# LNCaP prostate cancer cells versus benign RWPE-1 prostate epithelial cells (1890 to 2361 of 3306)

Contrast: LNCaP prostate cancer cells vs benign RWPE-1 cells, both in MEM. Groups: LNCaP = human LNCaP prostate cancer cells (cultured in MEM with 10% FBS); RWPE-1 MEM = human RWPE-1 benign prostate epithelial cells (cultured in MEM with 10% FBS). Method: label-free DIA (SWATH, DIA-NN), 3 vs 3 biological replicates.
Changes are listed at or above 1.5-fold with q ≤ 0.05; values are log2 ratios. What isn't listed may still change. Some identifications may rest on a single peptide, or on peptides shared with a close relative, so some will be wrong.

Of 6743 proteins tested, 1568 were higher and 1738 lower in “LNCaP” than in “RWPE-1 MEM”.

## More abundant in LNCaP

| gene | protein id | log2 ratio | replicates agreeing |
| --- | --- | --- | --- |
| OSBPL8 | Q9BZF1 | +1.1 | 3/3 |
| TIA1 | P31483 | +1.1 | 3/3 |
| EARS2 | Q5JPH6 | +1.1 | 3/3 |
| SLC25A11 | Q02978 | +1.1 | 3/3 |
| UBP1 | Q9NZI7 | +1.1 | 2/2 |
| FLOT2 | Q14254 | +1.1 | 3/3 |
| GATD3 | P0DPI2 | +1.1 | 3/3 |
| BLVRB | P30043 | +1.1 | 3/3 |
| GTF2A1 | P52655 | +1.1 | 3/3 |
| SEC23A | Q15436 | +1.1 | 3/3 |
| MDP1 | Q86V88 | +1.1 | 3/3 |
| ATXN10 | Q9UBB4 | +1.1 | 3/3 |
| CARNMT1 | Q8N4J0 | +1.1 | 3/3 |
| ALG6 | Q9Y672 | +1.1 | 3/3 |
| NKIRAS1 | Q9NYS0 | +1.0 | 3/3 |
| WDR37 | Q9Y2I8 | +1.0 | 3/3 |
| ERMP1 | Q7Z2K6 | +1.0 | 3/3 |
| SEPTIN6 | Q14141 | +1.0 | 3/3 |
| FH | P07954 | +1.0 | 3/3 |
| SNAP29 | O95721 | +1.0 | 3/3 |
| IGSF8 | Q969P0 | +1.0 | 3/3 |
| YRDC | Q86U90 | +1.0 | 3/3 |
| DLD | P09622 | +1.0 | 3/3 |
| NME1 | P15531 | +1.0 | 3/3 |
| MRPS18A | Q9NVS2 | +1.0 | 3/3 |
| HERPUD2 | Q9BSE4 | +1.0 | 3/3 |
| HSPD1 | P10809 | +1.0 | 3/3 |
| TSEN2 | Q8NCE0 | +1.0 | 3/3 |
| NEMF | O60524 | +1.0 | 3/3 |
| HIBADH | P31937 | +1.0 | 3/3 |
| C19orf12 | Q9NSK7 | +1.0 | 3/3 |
| CUL4A | Q13619 | +1.0 | 3/3 |
| DYNC1LI1 | Q9Y6G9 | +1.0 | 3/3 |
| CUL5 | Q93034 | +1.0 | 3/3 |
| TRIM3 | O75382 | +1.0 | 3/3 |
| GTPBP6 | O43824 | +1.0 | 3/3 |
| NAT1 | P18440 | +1.0 | 3/3 |
| MTPN | P58546 | +1.0 | 3/3 |
| SLC25A17 | O43808 | +1.0 | 3/3 |
| SFXN5 | Q8TD22 | +1.0 | 3/3 |
| VMA12 | Q8N511 | +1.0 | 3/3 |
| LMBRD2 | Q68DH5 | +1.0 | 3/3 |
| FXR2 | P51116 | +1.0 | 3/3 |
| PRDX3 | P30048 | +1.0 | 3/3 |
| RALGAPA2 | Q2PPJ7 | +1.0 | 3/3 |
| PRPS2 | P11908 | +1.0 | 3/3 |
| SEC11C | Q9BY50 | +1.0 | 3/3 |
| ALG8 | Q9BVK2 | +1.0 | 3/3 |
| ALG1 | Q9BT22 | +1.0 | 3/3 |
| MRPL58 | Q14197 | +1.0 | 3/3 |
| AHCYL2 | Q96HN2 | +1.0 | 3/3 |
| AMPD2 | Q01433 | +1.0 | 3/3 |
| TDRP | Q86YL5 | +1.0 | 3/3 |
| SCRN3 | Q0VDG4 | +1.0 | 3/3 |
| RTCA | O00442 | +1.0 | 3/3 |
| COX16 | Q9P0S2 | +1.0 | 3/3 |
| DNAJC19 | Q96DA6 | +1.0 | 3/3 |
| MRPL13 | Q9BYD1 | +1.0 | 3/3 |
| GDPGP1 | Q6ZNW5 | +1.0 | 3/3 |
| FAM3A | P98173 | +1.0 | 3/3 |
| PI4KA | P42356 | +1.0 | 3/3 |
| UBE2G1 | P62253 | +1.0 | 3/3 |
| MRPL33 | O75394 | +1.0 | 3/3 |
| SLC25A22 | Q9H936 | +1.0 | 3/3 |
| VPS26C | O14972 | +1.0 | 3/3 |
| DCP1A | Q9NPI6 | +1.0 | 3/3 |
| PUS3 | Q9BZE2 | +1.0 | 3/3 |
| ORMDL3 | Q8N138 | +1.0 | 3/3 |
| VPS35L | Q7Z3J2 | +1.0 | 3/3 |
| MRPL14 | Q6P1L8 | +1.0 | 3/3 |
| PPP2R2A | P63151 | +1.0 | 3/3 |
| CD9 | P21926 | +1.0 | 3/3 |
| PFN2 | P35080 | +1.0 | 3/3 |
| POGK | Q9P215 | +1.0 | 3/3 |
| PCYT2 | Q99447 | +1.0 | 3/3 |
| CDC37L1 | Q7L3B6 | +1.0 | 3/3 |
| TBCD | Q9BTW9 | +1.0 | 3/3 |
| MRPS11 | P82912 | +1.0 | 3/3 |
| RAF1 | P04049 | +1.0 | 3/3 |
| PDHB | P11177 | +1.0 | 3/3 |
| QDPR | P09417 | +1.0 | 3/3 |
| FHOD1 | Q9Y613 | +1.0 | 3/3 |
| SMYD3 | Q9H7B4 | +1.0 | 3/3 |
| PIK3CB | P42338 | +1.0 | 3/3 |
| TIMM8A | O60220 | +1.0 | 3/3 |
| SCP2 | P22307 | +1.0 | 3/3 |
| MIA3 | Q5JRA6 | +1.0 | 3/3 |
| RBKS | Q9H477 | +1.0 | 3/3 |
| MTERF3 | Q96E29 | +1.0 | 3/3 |
| LIAS | O43766 | +1.0 | 3/3 |
| UBE2L3 | P68036 | +1.0 | 3/3 |
| OTUD6B | Q8N6M0 | +1.0 | 3/3 |
| NVL | O15381 | +1.0 | 3/3 |
| FAM162A | Q96A26 | +1.0 | 3/3 |
| CPT1A | P50416 | +1.0 | 3/3 |
| ATP6V1E1 | P36543 | +1.0 | 3/3 |
| P4HTM | Q9NXG6 | +1.0 | 3/3 |
| ARMC10 | Q8N2F6 | +1.0 | 3/3 |
| RAB13 | P51153 | +1.0 | 3/3 |
| NUB1 | Q9Y5A7 | +1.0 | 3/3 |
| NME6 | O75414 | +1.0 | 3/3 |
| UPRT | Q96BW1 | +1.0 | 3/3 |
| AKT2 | P31751 | +1.0 | 3/3 |
| DPH6 | Q7L8W6 | +1.0 | 3/3 |
| MTHFD2 | P13995 | +1.0 | 3/3 |
| MOCS1 | Q9NZB8 | +1.0 | 3/3 |
| ZNF254 | O75437 | +1.0 | 3/3 |
| ZC3HC1 | Q86WB0 | +1.0 | 3/3 |
| DTWD2 | Q8NBA8 | +1.0 | 3/3 |
| NDUFV1 | P49821 | +1.0 | 3/3 |
| GOLGA5 | Q8TBA6 | +1.0 | 3/3 |
| DCP2 | Q8IU60 | +1.0 | 3/3 |
| RGL2 | O15211 | +1.0 | 2/2 |
| PGP | A6NDG6 | +1.0 | 3/3 |
| ARL2BP | Q9Y2Y0 | +1.0 | 3/3 |
| RANBP6 | O60518 | +1.0 | 3/3 |
| MAN1B1 | Q9UKM7 | +1.0 | 3/3 |
| DNASE2 | O00115 | +1.0 | 3/3 |
| UNC13B | O14795 | +1.0 | 3/3 |
| PDSS1 | Q5T2R2 | +1.0 | 3/3 |
| CHCHD4 | Q8N4Q1 | +1.0 | 3/3 |
| PRKAR2A | P13861 | +1.0 | 3/3 |
| MACROH2A2 | Q9P0M6 | +1.0 | 3/3 |
| CNPY2 | Q9Y2B0 | +1.0 | 3/3 |
| PSPC1 | Q8WXF1 | +1.0 | 3/3 |
| ACOX3 | O15254 | +1.0 | 3/3 |
| RNF2 | Q99496 | +1.0 | 3/3 |
| SLC25A6 | P12236 | +1.0 | 3/3 |
| METTL13 | Q8N6R0 | +1.0 | 3/3 |
| MRPL16 | Q9NX20 | +1.0 | 3/3 |
| MRPL37 | Q9BZE1 | +1.0 | 3/3 |
| ANXA6 | P08133 | +0.9 | 3/3 |
| PPIB | P23284 | +0.9 | 3/3 |
| MBLAC2 | Q68D91 | +0.9 | 3/3 |
| NLRX1 | Q86UT6 | +0.9 | 3/3 |
| MEX3C | Q5U5Q3 | +0.9 | 3/3 |
| AKAP1 | Q92667 | +0.9 | 3/3 |
| CHID1 | Q9BWS9 | +0.9 | 3/3 |
| RRM1 | P23921 | +0.9 | 3/3 |
| GGA1 | Q9UJY5 | +0.9 | 3/3 |
| TXNL1 | O43396 | +0.9 | 3/3 |
| DPH5 | Q9H2P9 | +0.9 | 3/3 |
| GOLGA3 | Q08378 | +0.9 | 3/3 |
| PRKACA | P17612 | +0.9 | 3/3 |
| SPR | P35270 | +0.9 | 3/3 |
| GFER | P55789 | +0.9 | 3/3 |
| STX12 | Q86Y82 | +0.9 | 3/3 |
| NISCH | Q9Y2I1 | +0.9 | 3/3 |
| TIMM23 | O14925 | +0.9 | 3/3 |
| DCUN1D5 | Q9BTE7 | +0.9 | 3/3 |
| NSF | P46459 | +0.9 | 3/3 |
| MRPS15 | P82914 | +0.9 | 3/3 |
| ALDH9A1 | P49189 | +0.9 | 3/3 |
| SRPRB | Q9Y5M8 | +0.9 | 3/3 |
| GCAT | O75600 | +0.9 | 3/3 |
| TRAPPC2/TRAPPC2B | P0DI81 | +0.9 | 3/3 |
| PPM1F | P49593 | +0.9 | 3/3 |
| ARK2N | Q96B23 | +0.9 | 3/3 |
| COA6 | Q5JTJ3 | +0.9 | 3/3 |
| RAB2B | Q8WUD1 | +0.9 | 3/3 |
| KDM6A | O15550 | +0.9 | 3/3 |
| CMC2 | Q9NRP2 | +0.9 | 3/3 |
| GINS2 | Q9Y248 | +0.9 | 3/3 |
| RDH13 | Q8NBN7 | +0.9 | 3/3 |
| PDCD2L | Q9BRP1 | +0.9 | 3/3 |
| TOP3B | O95985 | +0.9 | 3/3 |
| TNFRSF10B | O14763 | +0.9 | 3/3 |
| HSPE1 | P61604 | +0.9 | 3/3 |
| HSDL1 | Q3SXM5 | +0.9 | 3/3 |
| MRPL45 | Q9BRJ2 | +0.9 | 3/3 |
| VDAC3 | Q9Y277 | +0.9 | 3/3 |
| GMDS | O60547 | +0.9 | 3/3 |
| LIG3 | P49916 | +0.9 | 3/3 |
| NUDT4 | Q9NZJ9 | +0.9 | 3/3 |
| USP27X/USP22 | A6NNY8 | +0.9 | 2/2 |
| PHC3 | Q8NDX5 | +0.9 | 3/3 |
| MRPS30 | Q9NP92 | +0.9 | 3/3 |
| AKT1 | P31749 | +0.9 | 3/3 |
| GUK1 | Q16774 | +0.9 | 3/3 |
| UBE2F | Q969M7 | +0.9 | 3/3 |
| MRPL18 | Q9H0U6 | +0.9 | 3/3 |
| FHIP2B | Q86V87 | +0.9 | 3/3 |
| APMAP | Q9HDC9 | +0.9 | 3/3 |
| SH3BGRL | O75368 | +0.9 | 3/3 |
| ERN1 | O75460 | +0.9 | 3/3 |
| PTGFRN | Q9P2B2 | +0.9 | 3/3 |
| EDEM3 | Q9BZQ6 | +0.9 | 3/3 |
| STARD3NL | O95772 | +0.9 | 3/3 |
| POLDIP2 | Q9Y2S7 | +0.9 | 3/3 |
| C18orf21 | Q32NC0 | +0.9 | 2/2 |
| ZNF121 | P58317 | +0.9 | 2/2 |
| GPSM1 | Q86YR5 | +0.9 | 3/3 |
| FDX1 | P10109 | +0.9 | 3/3 |
| TCF25 | Q9BQ70 | +0.9 | 3/3 |
| DDHD2 | O94830 | +0.9 | 3/3 |
| NLN | Q9BYT8 | +0.9 | 3/3 |
| CGGBP1 | Q9UFW8 | +0.9 | 3/3 |
| LIPK | Q5VXJ0 | +0.9 | 3/3 |
| ZNF326 | Q5BKZ1 | +0.9 | 3/3 |
| NDUFV2 | P19404 | +0.9 | 3/3 |
| ATP6AP2 | O75787 | +0.9 | 3/3 |
| HEMK2 | Q9Y5N5 | +0.9 | 3/3 |
| TSPO | P30536 | +0.9 | 3/3 |
| ARMCX3 | Q9UH62 | +0.9 | 3/3 |
| GALNS | P34059 | +0.9 | 3/3 |
| LAMTOR4 | Q0VGL1 | +0.9 | 3/3 |
| RXYLT1 | Q9Y2B1 | +0.9 | 3/3 |
| COPS7A | Q9UBW8 | +0.9 | 3/3 |
| ADGRF1 | Q5T601 | +0.9 | 2/2 |
| VWA5B2 | Q8N398 | +0.9 | 3/3 |
| ME1 | P48163 | +0.9 | 3/3 |
| DUS1L | Q6P1R4 | +0.9 | 3/3 |
| MRPL35 | Q9NZE8 | +0.9 | 3/3 |
| NT5C3B | Q969T7 | +0.9 | 3/3 |
| ATP6V1F | Q16864 | +0.9 | 3/3 |
| USP14 | P54578 | +0.9 | 3/3 |
| MYEF2 | Q9P2K5 | +0.9 | 3/3 |
| HSP90AB4P | Q58FF6 | +0.9 | 3/3 |
| ATG7 | O95352 | +0.9 | 3/3 |
| TAOK3 | Q9H2K8 | +0.9 | 3/3 |
| NME2P1 | O60361 | +0.9 | 3/3 |
| MRPS7 | Q9Y2R9 | +0.9 | 3/3 |
| ATP5F1D | P30049 | +0.9 | 3/3 |
| MAP2K3 | P46734 | +0.9 | 3/3 |
| TMA7 | Q9Y2S6 | +0.9 | 3/3 |
| NUDCD3 | Q8IVD9 | +0.9 | 3/3 |
| SAT2 | Q96F10 | +0.9 | 3/3 |
| DGUOK | Q16854 | +0.9 | 3/3 |
| KIDINS220 | Q9ULH0 | +0.9 | 3/3 |
| FBXL15 | Q9H469 | +0.9 | 3/3 |
| SLC25A32 | Q9H2D1 | +0.9 | 3/3 |
| TMBIM6 | P55061 | +0.9 | 3/3 |
| IFRD2 | Q12894 | +0.9 | 3/3 |
| LAMP2 | P13473 | +0.9 | 3/3 |
| C2CD2 | Q9Y426 | +0.9 | 3/3 |
| CAMK1 | Q14012 | +0.9 | 3/3 |

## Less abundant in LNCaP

| symbol | accession | log2 ratio | replicates agreeing |
| --- | --- | --- | --- |
| DHTKD1 | Q96HY7 | -1.0 | 3/3 |
| CTTNBP2NL | Q9P2B4 | -1.0 | 3/3 |
| GNAS | Q5JWF2 | -1.0 | 3/3 |
| HERC5 | Q9UII4 | -1.0 | 2/2 |
| CDK18 | Q07002 | -1.0 | 3/3 |
| RAP1A | P62834 | -1.0 | 3/3 |
| NAPRT | Q6XQN6 | -1.0 | 3/3 |
| CHMP3 | Q9Y3E7 | -1.0 | 3/3 |
| RBM27 | Q9P2N5 | -1.0 | 3/3 |
| AGFG1 | P52594 | -1.0 | 3/3 |
| SLC52A2 | Q9HAB3 | -1.0 | 2/2 |
| IPO9 | Q96P70 | -1.0 | 3/3 |
| RPLP2 | P05387 | -1.0 | 3/3 |
| CYB5R2 | Q6BCY4 | -1.0 | 3/3 |
| TMEM63B | Q5T3F8 | -1.0 | 3/3 |
| DCTN2 | Q13561 | -1.0 | 3/3 |
| ACAT2 | Q9BWD1 | -1.0 | 3/3 |
| FRA10AC1 | Q70Z53 | -1.0 | 3/3 |
| CHMP1A | Q9HD42 | -1.0 | 3/3 |
| KGD4 | P82909 | -1.0 | 3/3 |
| TP53BP1 | Q12888 | -1.0 | 3/3 |
| SCARB1 | Q8WTV0 | -1.0 | 3/3 |
| CTNNBL1 | Q8WYA6 | -1.0 | 3/3 |
| EHBP1 | Q8NDI1 | -1.0 | 3/3 |
| CAPZA2 | P47755 | -1.0 | 3/3 |
| MAU2 | Q9Y6X3 | -1.0 | 3/3 |
| VAMP8 | Q9BV40 | -1.0 | 3/3 |
| TRMT6 | Q9UJA5 | -1.0 | 3/3 |
| DDB2 | Q92466 | -1.0 | 3/3 |
| RANBP9 | Q96S59 | -1.0 | 3/3 |
| CLIC1 | O00299 | -1.0 | 3/3 |
| PPP1R2 | P41236 | -1.0 | 3/3 |
| STAP2 | Q9UGK3 | -1.0 | 3/3 |
| FDPS | P14324 | -1.0 | 3/3 |
| NHERF1 | O14745 | -1.0 | 3/3 |
| DERL1 | Q9BUN8 | -1.0 | 3/3 |
| RAB9A | P51151 | -1.0 | 3/3 |
| REEP5 | Q00765 | -1.0 | 3/3 |
| EIF6 | P56537 | -1.0 | 3/3 |
| SSH3 | Q8TE77 | -1.0 | 3/3 |
| DICER1 | Q9UPY3 | -1.0 | 3/3 |
| MROH1 | Q8NDA8 | -1.0 | 3/3 |
| CDC42SE2 | Q9NRR3 | -1.0 | 3/3 |
| SPTBN2 | O15020 | -1.0 | 3/3 |
| SBDS | Q9Y3A5 | -1.0 | 3/3 |
| FHL3 | Q13643 | -1.0 | 2/2 |
| PPP1R14B | Q96C90 | -1.0 | 3/3 |
| AP4B1 | Q9Y6B7 | -1.0 | 3/3 |
| TAF15 | Q92804 | -1.0 | 3/3 |
| CDC42BPG | Q6DT37 | -1.0 | 3/3 |
| DBN1 | Q16643 | -1.0 | 3/3 |
| QKI | Q96PU8 | -1.0 | 3/3 |
| ZNF346 | Q9UL40 | -1.0 | 3/3 |
| ARID1B | Q8NFD5 | -1.0 | 3/3 |
| DDX47 | Q9H0S4 | -1.0 | 3/3 |
| HNRNPAB | Q99729 | -1.0 | 3/3 |
| CLPTM1 | O96005 | -1.0 | 3/3 |
| USP8 | P40818 | -1.0 | 3/3 |
| TAF4 | O00268 | -1.0 | 3/3 |
| HERC4 | Q5GLZ8 | -1.0 | 3/3 |
| NHSL3 | Q9P206 | -1.0 | 3/3 |
| ELOVL1 | Q9BW60 | -1.0 | 3/3 |
| KIFAP3 | Q92845 | -1.0 | 3/3 |
| CLIP1 | P30622 | -1.0 | 3/3 |
| CAPZA1 | P52907 | -1.0 | 3/3 |
| SYNCRIP | O60506 | -1.0 | 3/3 |
| KIF3B | O15066 | -1.0 | 3/3 |
| MLKL | Q8NB16 | -1.0 | 3/3 |
| INPP5K | Q9BT40 | -1.0 | 3/3 |
| HNRNPUL1 | Q9BUJ2 | -1.0 | 3/3 |
| SLC26A2 | P50443 | -1.0 | 3/3 |
| TRMT61A | Q96FX7 | -1.0 | 3/3 |
| SIPA1L1 | O43166 | -1.0 | 3/3 |
| OSBPL9 | Q96SU4 | -1.0 | 3/3 |
| MAP4 | P27816 | -1.0 | 3/3 |
| SLC44A2 | Q8IWA5 | -1.0 | 3/3 |
| EIF2AK2 | P19525 | -1.0 | 3/3 |
| MIER1 | Q8N108 | -1.0 | 3/3 |
| KPNA3 | O00505 | -1.0 | 3/3 |
| SLC38A2 | Q96QD8 | -1.0 | 3/3 |
| DPAGT1 | Q9H3H5 | -1.0 | 3/3 |
| ST7 | Q9NRC1 | -1.0 | 3/3 |
| RCC2 | Q9P258 | -1.0 | 3/3 |
| APOBEC3C | Q9NRW3 | -1.0 | 3/3 |
| CHAF1B | Q13112 | -1.0 | 3/3 |
| MOGS | Q13724 | -1.0 | 3/3 |
| BTF3 | P20290 | -1.0 | 3/3 |
| TRPS1 | Q9UHF7 | -1.0 | 3/3 |
| PEX13 | Q92968 | -1.0 | 3/3 |
| LYPLA2 | O95372 | -1.0 | 3/3 |
| SCAF4 | O95104 | -1.0 | 3/3 |
| HSPBAP1 | Q96EW2 | -1.0 | 3/3 |
| NUFIP2 | Q7Z417 | -1.0 | 3/3 |
| DCTN1 | Q14203 | -1.0 | 3/3 |
| CDC42 | P60953 | -1.0 | 3/3 |
| SNX9 | Q9Y5X1 | -1.0 | 3/3 |
| SKIC2 | Q15477 | -1.0 | 3/3 |
| HIBCH | Q6NVY1 | -1.0 | 3/3 |
| MORC3 | Q14149 | -1.0 | 3/3 |
| NFIA | Q12857 | -1.0 | 3/3 |
| G3BP1 | Q13283 | -1.0 | 3/3 |
| TUT7 | Q5VYS8 | -1.0 | 3/3 |
| SEC11A | P67812 | -1.0 | 3/3 |
| ENO3 | P13929 | -1.0 | 3/3 |
| TSC22D4 | Q9Y3Q8 | -1.0 | 3/3 |
| SHTN1 | A0MZ66 | -1.0 | 3/3 |
| DERPC | P0CG12 | -1.0 | 3/3 |
| TP53I3 | Q53FA7 | -1.0 | 3/3 |
| DIS3L2 | Q8IYB7 | -1.0 | 3/3 |
| RXRB | P28702 | -1.0 | 3/3 |
| RRP1 | P56182 | -1.0 | 3/3 |
| GPD2 | P43304 | -1.0 | 3/3 |
| COX7A2L | O14548 | -1.0 | 3/3 |
| SDE2 | Q6IQ49 | -1.0 | 3/3 |
| VMA21 | Q3ZAQ7 | -1.0 | 3/3 |
| MPZL1 | O95297 | -1.0 | 3/3 |
| YWHAZ | P63104 | -1.0 | 3/3 |
| CAPZB | P47756 | -1.0 | 3/3 |
| UMPS | P11172 | -1.0 | 3/3 |
| PDPR | Q8NCN5 | -1.0 | 3/3 |
| ERO1A | Q96HE7 | -1.0 | 3/3 |
| MAP3K7 | O43318 | -1.0 | 3/3 |
| LUC7L | Q9NQ29 | -1.0 | 3/3 |
| CANX | P27824 | -0.9 | 3/3 |
| CWF19L1 | Q69YN2 | -0.9 | 3/3 |
| TTPAL | Q9BTX7 | -0.9 | 3/3 |
| RBM22 | Q9NW64 | -0.9 | 3/3 |
| C2orf49 | Q9BVC5 | -0.9 | 3/3 |
| SPIN1 | Q9Y657 | -0.9 | 3/3 |
| SCD5 | Q86SK9 | -0.9 | 3/3 |
| MICU2 | Q8IYU8 | -0.9 | 3/3 |
| NQO2 | P16083 | -0.9 | 3/3 |
| KLC4 | Q9NSK0 | -0.9 | 3/3 |
| OGFR | Q9NZT2 | -0.9 | 3/3 |
| TTC1 | Q99614 | -0.9 | 3/3 |
| ABL1 | P00519 | -0.9 | 3/3 |
| PATL1 | Q86TB9 | -0.9 | 3/3 |
| UTP3 | Q9NQZ2 | -0.9 | 3/3 |
| PDLIM5 | Q96HC4 | -0.9 | 3/3 |
| TUSC3 | Q13454 | -0.9 | 3/3 |
| SDCBP | O00560 | -0.9 | 3/3 |
| KPNA2 | P52292 | -0.9 | 3/3 |
| C1D | Q13901 | -0.9 | 3/3 |
| MYO18A | Q92614 | -0.9 | 3/3 |
| GPX1 | P07203 | -0.9 | 3/3 |
| SRCAP | Q6ZRS2 | -0.9 | 3/3 |
| ACTR1A | P61163 | -0.9 | 3/3 |
| BCAS2 | O75934 | -0.9 | 3/3 |
| HNRNPA2B1 | P22626 | -0.9 | 3/3 |
| KANK2 | Q63ZY3 | -0.9 | 3/3 |
| B3GLCT | Q6Y288 | -0.9 | 3/3 |
| CDK13 | Q14004 | -0.9 | 3/3 |
| PRNP | P04156 | -0.9 | 3/3 |
| DNPEP | Q9ULA0 | -0.9 | 3/3 |
| RWDD4 | Q6NW29 | -0.9 | 3/3 |
| GATAD2A | Q86YP4 | -0.9 | 3/3 |
| TRA2B | P62995 | -0.9 | 3/3 |
| PLK1 | P53350 | -0.9 | 3/3 |
| MZT2B | Q6NZ67 | -0.9 | 3/3 |
| VCPIP1 | Q96JH7 | -0.9 | 3/3 |
| PTPN2 | P17706 | -0.9 | 3/3 |
| RUFY2 | Q8WXA3 | -0.9 | 3/3 |
| SERINC1 | Q9NRX5 | -0.9 | 3/3 |
| PLXNB1 | O43157 | -0.9 | 3/3 |
| CEP55 | Q53EZ4 | -0.9 | 2/2 |
| AP5B1 | Q2VPB7 | -0.9 | 3/3 |
| TUBB2A | Q13885 | -0.9 | 3/3 |
| URGCP | Q8TCY9 | -0.9 | 3/3 |
| AFTPH | Q6ULP2 | -0.9 | 3/3 |
| EIF2D | P41214 | -0.9 | 3/3 |
| URB1 | O60287 | -0.9 | 3/3 |
| FKBPL | Q9UIM3 | -0.9 | 2/2 |
| MIDEAS | Q6PJG2 | -0.9 | 3/3 |
| CNOT6L | Q96LI5 | -0.9 | 3/3 |
| TMOD3 | Q9NYL9 | -0.9 | 3/3 |
| IRF6 | O14896 | -0.9 | 3/3 |
| EXOC3 | O60645 | -0.9 | 3/3 |
| SLC44A1 | Q8WWI5 | -0.9 | 3/3 |
| HIP1R | O75146 | -0.9 | 3/3 |
| PTK2 | Q05397 | -0.9 | 3/3 |
| NADSYN1 | Q6IA69 | -0.9 | 3/3 |
| LPCAT4 | Q643R3 | -0.9 | 3/3 |
| RETREG3 | Q86VR2 | -0.9 | 3/3 |
| TAPBPL | Q9BX59 | -0.9 | 3/3 |
| PPP1R7 | Q15435 | -0.9 | 3/3 |
| ACTR5 | Q9H9F9 | -0.9 | 3/3 |
| P4HA2 | O15460 | -0.9 | 3/3 |
| PFKP | Q01813 | -0.9 | 3/3 |
| POLE3 | Q9NRF9 | -0.9 | 3/3 |
| SRSF4 | Q08170 | -0.9 | 3/3 |
| MTREX | P42285 | -0.9 | 3/3 |
| SLC7A6 | Q92536 | -0.9 | 3/3 |
| SPOUT1 | Q5T280 | -0.9 | 3/3 |
| ECE1 | P42892 | -0.9 | 3/3 |
| DDX59 | Q5T1V6 | -0.9 | 3/3 |
| NLRP2 | Q9NX02 | -0.9 | 3/3 |
| JMJD1C | Q15652 | -0.9 | 3/3 |
| MRTO4 | Q9UKD2 | -0.9 | 3/3 |
| VAPA | Q9P0L0 | -0.9 | 3/3 |
| MTA2 | O94776 | -0.9 | 3/3 |
| TLN1 | Q9Y490 | -0.9 | 3/3 |
| VPS25 | Q9BRG1 | -0.9 | 3/3 |
| NUSAP1 | Q9BXS6 | -0.9 | 3/3 |
| UQCRQ | O14949 | -0.9 | 3/3 |
| SNF8 | Q96H20 | -0.9 | 3/3 |
| KPNA1 | P52294 | -0.9 | 3/3 |
| STAT2 | P52630 | -0.9 | 3/3 |
| FAS | P25445 | -0.9 | 3/3 |
| MVB12A | Q96EY5 | -0.9 | 2/2 |
| WDR74 | Q6RFH5 | -0.9 | 3/3 |
| ZFYVE1 | Q9HBF4 | -0.9 | 2/2 |
| LDLRAP1 | Q5SW96 | -0.9 | 3/3 |
| USP3 | Q9Y6I4 | -0.9 | 3/3 |
| FHIP1A | Q05DH4 | -0.9 | 3/3 |
| DIP2B | Q9P265 | -0.9 | 3/3 |
| VPS36 | Q86VN1 | -0.9 | 3/3 |
| POLR2M | P0CAP2 | -0.9 | 3/3 |
| AP5Z1 | O43299 | -0.9 | 3/3 |
| RPRD1B | Q9NQG5 | -0.9 | 3/3 |
| COMMD1 | Q8N668 | -0.9 | 3/3 |
| NUDCD1 | Q96RS6 | -0.9 | 3/3 |
| SCIN | Q9Y6U3 | -0.9 | 3/3 |
| THG1L | Q9NWX6 | -0.9 | 3/3 |
| ARAP1 | Q96P48 | -0.9 | 3/3 |
| IPO5 | O00410 | -0.9 | 3/3 |
| LMNB1 | P20700 | -0.9 | 3/3 |
| YBX3 | P16989 | -0.9 | 3/3 |
| UQCRB | P14927 | -0.9 | 3/3 |
| ABHD17B | Q5VST6 | -0.9 | 3/3 |
| CASZ1 | Q86V15 | -0.9 | 2/2 |
| ITCH | Q96J02 | -0.9 | 3/3 |
| RNPC3 | Q96LT9 | -0.9 | 3/3 |
| TPD52L2 | O43399 | -0.9 | 3/3 |
| ROR1 | Q01973 | -0.9 | 2/2 |
| ITGA2 | P17301 | -0.8 | 3/3 |
| NSL1 | Q96IY1 | -0.8 | 3/3 |